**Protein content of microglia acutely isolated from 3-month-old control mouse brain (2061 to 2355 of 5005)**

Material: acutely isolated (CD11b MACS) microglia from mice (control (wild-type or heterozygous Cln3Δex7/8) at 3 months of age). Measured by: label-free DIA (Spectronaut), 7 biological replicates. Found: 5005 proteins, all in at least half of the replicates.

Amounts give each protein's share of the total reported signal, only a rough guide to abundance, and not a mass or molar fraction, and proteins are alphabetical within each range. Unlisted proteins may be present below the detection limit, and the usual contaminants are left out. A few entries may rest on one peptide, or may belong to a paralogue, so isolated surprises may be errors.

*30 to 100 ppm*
- Aak1 AP2-associated protein kinase 1
- Abcb7 Iron-sulfur clusters transporter ABCB7, mitochondrial
- Abcc3 ATP-binding cassette sub-family C member 3
- Abcd1 ATP-binding cassette sub-family D member 1
- Abhd15 Protein ABHD15
- Abraxas2 BRISC complex subunit Abraxas 2
- Accs 1-aminocyclopropane-1-carboxylate synthase-like protein 1
- Acsl4 Long-chain-fatty-acid--CoA ligase 4
- Actr10 Actin-related protein 10
- Adam10 Disintegrin and metalloproteinase domain-containing protein 10
- Add1 Alpha-adducin
- Adpgk ADP-dependent glucokinase
- Agpat1 1-acyl-sn-glycerol-3-phosphate acyltransferase alpha
- Akap8 A-kinase anchor protein 8
- Akt1 RAC-alpha serine/threonine-protein kinase
- Aldh16a1 Aldehyde dehydrogenase family 16 member A1
- Aldh18a1 Delta-1-pyrroline-5-carboxylate synthase
- Aldh5a1 Succinate-semialdehyde dehydrogenase, mitochondrial
- Ankrd13a Ankyrin repeat domain-containing protein 13A
- Apobr Apolipoprotein B receptor
- Appl1 DCC-interacting protein 13-alpha
- Arih1 E3 ubiquitin-protein ligase ARIH1
- Arl8b ADP-ribosylation factor-like protein 8B
- Armc10 Armadillo repeat-containing protein 10
- Atad3a ATPase family AAA domain-containing protein 3A
- Atp6v0a2 V-type proton ATPase 116 kDa subunit a 2
- Bag6 Large proline-rich protein BAG6
- Bcas1 Breast carcinoma-amplified sequence 1 homolog
- Bcas2 Pre-mRNA-splicing factor SPF27
- Bcl7b B-cell CLL/lymphoma 7 protein family member B
- Bloc1s2 Biogenesis of lysosome-related organelles complex 1 subunit 2
- Btf3 Transcription factor BTF3
- Btk Tyrosine-protein kinase BTK
- C5ar1 C5a anaphylatoxin chemotactic receptor 1
- Cacybp Calcyclin-binding protein
- Cad Multifunctional protein CAD
- Capns1 Calpain small subunit 1
- Cavin1 Caveolae-associated protein 1
- Ccdc47 PAT complex subunit CCDC47
- Ccdc50 Coiled-coil domain-containing protein 50
- Ccdc88a Girdin
- Cd34 Hematopoietic progenitor cell antigen CD34
- Cdk5 Cyclin-dependent kinase 5
- Cds2 Phosphatidate cytidylyltransferase 2
- Chlsn Cholesin
- Cisd1 CDGSH iron-sulfur domain-containing protein 1
- Clcc1 Chloride channel CLIC-like protein 1
- Clptm1 Putative lipid scramblase CLPTM1
- Cmtm7 CKLF-like MARVEL transmembrane domain-containing protein 7
- Commd7 COMM domain-containing protein 7
- Cope Coatomer subunit epsilon
- Cox7c Cytochrome c oxidase subunit 7C, mitochondrial
- Cpsf1 Cleavage and polyadenylation specificity factor subunit 1
- Cpsf2 Cleavage and polyadenylation specificity factor subunit 2
- Cpsf3 Cleavage and polyadenylation specificity factor subunit 3
- Crlf3 Cytokine receptor-like factor 3
- Cryba4 Beta-crystallin A4
- Csnk1d Casein kinase I isoform delta
- Ctnnb1 Catenin beta-1
- Ctnnd1 Catenin delta-1
- Cul1 Cullin-1
- Cul2 Cullin-2
- Cul3 Cullin-3
- Cuta Protein CutA
- Cwc15 Spliceosome-associated protein CWC15 homolog
- Cyfip2 Cytoplasmic FMR1-interacting protein 2
- Diablo Diablo IAP-binding mitochondrial protein
- Dis3l2 DIS3-like exonuclease 2
- Dnajc7 DnaJ homolog subfamily C member 7
- Dnttip2 Deoxynucleotidyltransferase terminal-interacting protein 2
- Dok1 Docking protein 1
- Dpy19l1 Protein C-mannosyl-transferase DPY19L1
- Drg2 Developmentally-regulated GTP-binding protein 2
- Ecscr Endothelial cell-specific chemotaxis regulator
- Edc4 Enhancer of mRNA-decapping protein 4
- Eea1 Early endosome antigen 1
- Eefsec Selenocysteine-specific elongation factor
- Eif4a2 Eukaryotic initiation factor 4A-II
- Emc3 ER membrane protein complex subunit 3
- Eny2 Transcription and mRNA export factor ENY2
- Epdr1 Mammalian ependymin-related protein 1
- Eppk1 Epiplakin
- Eps15 Epidermal growth factor receptor substrate 15
- Eps15l1 Epidermal growth factor receptor substrate 15-like 1
- Ermp1 Endoplasmic reticulum metallopeptidase 1
- Exoc7 Exocyst complex component 7
- Exosc1 Exosome complex component CSL4
- Exosc4 Exosome complex component RRP41
- Exosc7 Exosome complex exonuclease RRP42
- Fadd FAS-associated death domain protein
- Faim Fas apoptotic inhibitory molecule 1
- Fam162a Protein FAM162A
- Fam76b Protein FAM76B
- Fcgr3 Low affinity immunoglobulin gamma Fc region receptor III
- Fhl3 Four and a half LIM domains protein 3
- Fhod1 FH1/FH2 domain-containing protein 1
- Fli1 Friend leukemia integration 1 transcription factor
- Flnc Filamin-C
- Fmnl2 Formin-like protein 2
- Fmo5 Flavin-containing monooxygenase 5
- Fndc3a Fibronectin type-III domain-containing protein 3A
- G3bp2 Ras GTPase-activating protein-binding protein 2
- Gamt Guanidinoacetate N-methyltransferase
- Gapvd1 GTPase-activating protein and VPS9 domain-containing protein 1
- Gatad2b Transcriptional repressor p66-beta
- Gbp3 Guanylate-binding protein 3
- Gfus GDP-L-fucose synthase
- Ghitm Growth hormone-inducible transmembrane protein
- Glg1 Golgi apparatus protein 1
- Glmp Glycosylated lysosomal membrane protein
- Glrx5 Glutaredoxin-related protein 5, mitochondrial
- Gmppa Mannose-1-phosphate guanylyltransferase regulatory subunit alpha
- Gngt2 Guanine nucleotide-binding protein G(I)/G(S)/G(O) subunit gamma-T2
- Golga2 Golgin subfamily A member 2
- Grap GRB2-related adapter protein
- Gsr Glutathione reductase, mitochondrial
- Gstk1 Glutathione S-transferase kappa 1
- Hccs Holocytochrome c-type synthase
- Hibch 3-hydroxyisobutyryl-CoA hydrolase, mitochondrial
- Hmgn5 High mobility group nucleosome-binding domain-containing protein 5
- Hpf1 Histone PARylation factor 1
- Huwe1 E3 ubiquitin-protein ligase HUWE1
- Ikbkb Inhibitor of nuclear factor kappa-B kinase subunit beta
- Impdh2 Inosine-5'-monophosphate dehydrogenase 2
- Irf8 Interferon regulatory factor 8
- Isg15 Ubiquitin-like protein ISG15
- Itm2b Integral membrane protein 2B
- Itsn2 Intersectin-2
- Iws1 Protein IWS1 homolog
- Jak3 Tyrosine-protein kinase JAK3
- Klc1 Kinesin light chain 1
- Kpna4 Importin subunit alpha-3
- Lactb Serine beta-lactamase-like protein LACTB, mitochondrial
- Lmf2 Lipase maturation factor 2
- Lmna Prelamin-A/C
- Lnpk Endoplasmic reticulum junction formation protein lunapark
- Lpcat1 Lysophosphatidylcholine acyltransferase 1
- Lrrfip1 Leucine-rich repeat flightless-interacting protein 1
- Lxn Latexin
- Lyz2 Lysozyme C-2
- Map2k6 Dual specificity mitogen-activated protein kinase kinase 6
- Mapre3 Microtubule-associated protein RP/EB family member 3
- Mapt Microtubule-associated protein tau
- Marcksl1 MARCKS-related protein
- Mccc1 Methylcrotonoyl-CoA carboxylase subunit alpha, mitochondrial
- Mfge8 Lactadherin
- Mfsd10 Major facilitator superfamily domain-containing protein 10
- Mgst1 Microsomal glutathione S-transferase 1
- Mier1 Mesoderm induction early response protein 1
- Mknk1 MAP kinase-interacting serine/threonine-protein kinase 1
- Mob2 MOB kinase activator 2
- Morc3 MORC family CW-type zinc finger protein 3
- Mpeg1 Macrophage-expressed gene 1 protein
- Mri1 Methylthioribose-1-phosphate isomerase
- Mtnd1 NADH-ubiquinone oxidoreductase chain 1
- Mtx1 Metaxin-1
- Myo18a Unconventional myosin-XVIIIa
- Myo9b Unconventional myosin-IXb
- Nasp Nuclear autoantigenic sperm protein
- Ndrg2 Protein NDRG2
- Ndufa6 NADH dehydrogenase [ubiquinone] 1 alpha subcomplex subunit 6
- Ndufb7 NADH dehydrogenase [ubiquinone] 1 beta subcomplex subunit 7
- Nelfa Negative elongation factor A
- Nelfb Negative elongation factor B
- Nfatc2 Nuclear factor of activated T-cells, cytoplasmic 2
- Nfyc Nuclear transcription factor Y subunit gamma
- Nmi N-myc-interactor
- Npc2 NPC intracellular cholesterol transporter 2
- Nploc4 Nuclear protein localization protein 4 homolog
- Npm3 Nucleoplasmin-3
- Nrdc Nardilysin
- Nt5c2 Cytosolic purine 5'-nucleotidase
- Nucb2 Nucleobindin-2
- Nup210 Nuclear pore membrane glycoprotein 210
- Nup35 Nucleoporin NUP35
- Nup88 Nuclear pore complex protein Nup88
- Odr4 Protein odr-4 homolog
- Oga Protein O-GlcNAcase
- Osbpl11 Oxysterol-binding protein-related protein 11
- Ostc Oligosaccharyltransferase complex subunit OSTC
- Pals2 Protein PALS2
- Papola Poly(A) polymerase alpha
- Pcna Proliferating cell nuclear antigen
- Pctp Phosphatidylcholine transfer protein
- Pcyt1a Choline-phosphate cytidylyltransferase A
- Pdcl3 Phosducin-like protein 3
- Pdia5 Protein disulfide-isomerase A5
- Pdk3 [Pyruvate dehydrogenase (acetyl-transferring)] kinase isozyme 3, mitochondrial
- Pdpr Pyruvate dehydrogenase phosphatase regulatory subunit, mitochondrial
- Pfdn1 Prefoldin subunit 1
- Pfdn5 Prefoldin subunit 5
- Pgm3 Phosphoacetylglucosamine mutase
- Pigt GPI-anchor transamidase component PIGT
- Plekhf2 Pleckstrin homology domain-containing family F member 2
- Plekho1 Pleckstrin homology domain-containing family O member 1
- Pnpo Pyridoxine-5'-phosphate oxidase
- Poll DNA polymerase lambda
- Polr2e DNA-directed RNA polymerases I, II, and III subunit RPABC1
- Pon2 Serum paraoxonase/arylesterase 2
- Ppp1r14b Protein phosphatase 1 regulatory subunit 14B
- Ppp1r8 Nuclear inhibitor of protein phosphatase 1
- Ppp5c Serine/threonine-protein phosphatase 5
- Ppp6c Serine/threonine-protein phosphatase 6 catalytic subunit
- Prkdc DNA-dependent protein kinase catalytic subunit
- Prpf3 U4/U6 small nuclear ribonucleoprotein Prp3
- Prpf4 U4/U6 small nuclear ribonucleoprotein Prp4
- Prpsap1 Phosphoribosyl pyrophosphate synthase-associated protein 1
- Prrc2a Protein PRRC2A
- Prxl2b Prostamide/prostaglandin F synthase
- Psme3 Proteasome activator complex subunit 3
- Ptpn18 Tyrosine-protein phosphatase non-receptor type 18
- Ptpre Receptor-type tyrosine-protein phosphatase epsilon
- Q8WUR0 Protein C19orf12 homolog
- Rab27a Ras-related protein Rab-27A
- Rab3a Ras-related protein Rab-3A
- Rabggta Geranylgeranyl transferase type-2 subunit alpha
- Rap2b Ras-related protein Rap-2b
- Rbbp7 Histone-binding protein RBBP7
- Rbm42 RNA-binding protein 42
- Rexo2 Oligoribonuclease, mitochondrial
- Rilpl1 RILP-like protein 1
- Rmdn1 Regulator of microtubule dynamics protein 1
- Sash3 SAM and SH3 domain-containing protein 3
- Scamp3 Secretory carrier-associated membrane protein 3
- Scfd1 Sec1 family domain-containing protein 1
- Scpep1 Retinoid-inducible serine carboxypeptidase
- Sec23ip SEC23-interacting protein
- Selenot Thioredoxin reductase-like selenoprotein T
- Senp7 Sentrin-specific protease 7
- Septin9 Septin-9
- Serpinb6 Serpin B6
- Serpinc1 Antithrombin-III
- Sin3a Paired amphipathic helix protein Sin3a
- Slc25a10 Mitochondrial dicarboxylate carrier
- Slc35b2 Adenosine 3'-phospho 5'-phosphosulfate transporter 1
- Slc6a11 Sodium- and chloride-dependent GABA transporter 3
- Slc9a9 Sodium/hydrogen exchanger 9
- Sltm SAFB-like transcription modulator
- Snap25 Synaptosomal-associated protein 25
- Snrpb2 U2 small nuclear ribonucleoprotein B''
- Sp110 Sp110 nuclear body protein
- Spi1 Transcription factor PU.1
- Srsf10 Serine/arginine-rich splicing factor 10
- St3gal6 Type 2 lactosamine alpha-2,3-sialyltransferase
- Stag2 Cohesin subunit SA-2
- Stmn1 Stathmin
- Strap Serine-threonine kinase receptor-associated protein
- Sts Steryl-sulfatase
- Stx6 Syntaxin-6
- Stx8 Syntaxin-8
- Stxbp3 Syntaxin-binding protein 3
- Sympk Symplekin
- Syngr3 Synaptogyrin-3
- Tacc1 Transforming acidic coiled-coil-containing protein 1
- Tagln Transgelin
- Tbc1d13 TBC1 domain family member 13
- Tbc1d17 TBC1 domain family member 17
- Tbc1d9b TBC1 domain family member 9B
- Tgfbr1 TGF-beta receptor type-1
- Themis2 Protein THEMIS2
- Thumpd3 tRNA (guanine(6)-N(2))-methyltransferase THUMP3
- Timm17b Mitochondrial import inner membrane translocase subunit Tim17-B
- Timm44 Mitochondrial import inner membrane translocase subunit TIM44
- Tiprl TIP41-like protein
- Tle3 Transducin-like enhancer protein 3
- Tmem19 Transmembrane protein 19
- Tmod3 Tropomodulin-3
- Tram1 Translocating chain-associated membrane protein 1
- Trappc4 Trafficking protein particle complex subunit 4
- Trappc5 Trafficking protein particle complex subunit 5
- Trip12 E3 ubiquitin-protein ligase TRIP12
- Trir Telomerase RNA component interacting RNase
- Trmt1l tRNA (guanine(27)-N(2))-dimethyltransferase
- Ttc38 Tetratricopeptide repeat protein 38
- Tubb3 Tubulin beta-3 chain
- Tubb4a Tubulin beta-4A chain
- Tubg1 Tubulin gamma-1 chain
- Txlng Gamma-taxilin
- Uchl3 Ubiquitin carboxyl-terminal hydrolase isozyme L3
- Uck1 Uridine-cytidine kinase 1
- Ufl1 E3 UFM1-protein ligase 1
- Ufsp2 Ufm1-specific protease 2
- Usp24 Ubiquitin carboxyl-terminal hydrolase 24
- Vat1l Synaptic vesicle membrane protein VAT-1 homolog-like
- Vbp1 Prefoldin subunit 3
- Vma22 Vacuolar ATPase assembly protein VMA22
- Vps13c Intermembrane lipid transfer protein VPS13C
- Vps28 Vacuolar protein sorting-associated protein 28 homolog
- Vps36 Vacuolar protein-sorting-associated protein 36
- Vps45 Vacuolar protein sorting-associated protein 45
- Washc4 WASH complex subunit 4
- Wdr91 WD repeat-containing protein 91
- Xrcc5 X-ray repair cross-complementing protein 5
- Zfr Zinc finger RNA-binding protein
- Znf638 Zinc finger protein 638